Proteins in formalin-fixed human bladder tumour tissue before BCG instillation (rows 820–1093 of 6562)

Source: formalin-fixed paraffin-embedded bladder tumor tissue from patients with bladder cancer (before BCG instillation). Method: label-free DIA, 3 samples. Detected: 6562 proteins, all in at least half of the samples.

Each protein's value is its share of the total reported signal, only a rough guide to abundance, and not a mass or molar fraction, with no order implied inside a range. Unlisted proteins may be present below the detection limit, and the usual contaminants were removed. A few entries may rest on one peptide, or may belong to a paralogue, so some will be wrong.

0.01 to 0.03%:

- ABCF1
- ABHD14B
- ABRACL
- ACAA2
- ACADVL
- ACP1
- ADAR
- ADSS2
- AGRN
- AHCYL1
- AKR7A2
- ALDH16A1
- ALDH18A1
- ALDH7A1
- ALOX5
- AMBP
- ANK1
- ANP32B
- ANXA10
- ANXA3
- ANXA8L1
- AP1M2
- AP1S1
- AP2B1
- AP2M1
- APEH
- APOE
- ARF6
- ARL1
- ARPC1B
- ASAH1
- ATP1B3
- ATP5ME
- ATP5PB
- ATP6V0D1
- ATP6V1B2
- B2M
- BANF1
- BAX
- BCAM
- BCAP31
- BCAT2
- BLVRA
- C1QC
- C4BPA
- CA2
- CACNG6
- CAD
- CAMP
- CAPN2
- CD59
- CDC42
- CDH1
- CHP1
- CKAP4
- CLNS1A
- COL15A1
- COL4A2
- COPB1
- CPA1
- CSK
- CTSZ
- CYC1
- DBNL
- DCTN2
- DDB1
- DDT
- DEK
- DERL1
- DHX15
- DNAJB1
- DPM1
- DPYSL2
- DPYSL3
- DYNLRB1
- ECI1
- EHD3
- EIF2S1
- EIF2S2
- EIF2S3
- EIF3A
- EIF3B
- EIF3F
- EIF3L
- EIF4G2
- EMILIN1
- EPHB2/EPHA7
- ERO1A
- ESD
- ETF1
- EWSR1
- FAM120A
- FARSA
- FARSB
- FBL
- FBLN5
- FBN1
- FGD4
- FH
- FKBP1A
- FKBP2
- FKBP3
- FRMPD1
- FSCN1
- G3BP2
- GAA
- GART
- GBP2
- GDI1
- GDPD3
- GET3
- GFPT1
- GGH
- GLOD4
- GMPS
- GNA13
- GSS
- GYG1
- HARS1
- HDAC1
- HDGF
- HDLBP
- HIBCH
- HMGB2
- HNRNPAB
- HNRNPUL1
- HNRNPUL2
- HSPA4
- HYOU1
- IFI35
- IGHG4
- IGHV3-74
- IGHV6-1
- IMMT
- IMPDH2
- IPO5
- ISG15
- ITGA3
- ITGA6
- ITGB4
- ITIH2
- KARS1
- KHDRBS1
- KRT20
- LPP
- LRRC59
- LTA4H
- MACROH2A2
- MAP4
- MAT2B
- MATR3
- MCM3
- MGST3
- MRPS5
- MT-CYB
- MTHFD1
- MYO1C
- NANS
- NAP1L4
- NAPRT
- NDUFB10
- NDUFB2
- NDUFB4
- NDUFB9
- NDUFS2
- NDUFS5
- NDUFS8
- NGRN
- NIPSNAP1
- NIT2
- NQO1
- NRAS
- NSFL1C
- NUBP2
- NUTF2
- OLA1
- ORM1
- OSTC
- OXSR1
- PABPC4
- PBDC1
- PCF11
- PCK2
- PCNA
- PDCD5
- PDXK
- PGM2
- PGM5
- POR
- POSTN
- PPME1
- PPP1CB
- PRKAR1A
- PRKAR2A
- PSMA5
- PSMB10
- PSMB3
- PSMB4
- PSMD5
- PSMD6
- PSME3
- PSMF1
- PYCARD
- PYGM
- RAB21
- RAD23B
- RANBP1
- RAP2B
- RARS1
- RBM39
- RBM8A
- RCC1
- RECQL
- RNPEP
- RPL10
- RPN2
- RPS15
- RPS21
- RPS27
- RTCB
- RTRAF
- RUVBL1
- SAMM50
- SARS1
- SCP2
- SF1
- SF3A3
- SF3B6
- SFXN1
- SFXN3
- SH3BGRL
- SH3BP1
- SLC1A5
- SLC25A1
- SLC25A12
- SLC25A13
- SNRPA
- SNX12
- SOD1
- SP140
- SPINT1
- SRC
- SRP9
- SSH3
- SSRP1
- SUCLG2
- TAPBP
- TFRC
- TIAL1
- TMED9
- TMOD3
- TNC
- TNFAIP2
- TNKS1BP1
- TOMM40
- TPD52L2
- TRIM25
- TRIM29
- TRMT112
- TTLL12
- TWF2
- TXN
- UBE2D2
- UBE2L3
- UBE2M
- UFC1
- UFD1
- UGGT1
- UGT1A6
- UQCRB
- USP14
- VDAC3
- VMA21
- WARS1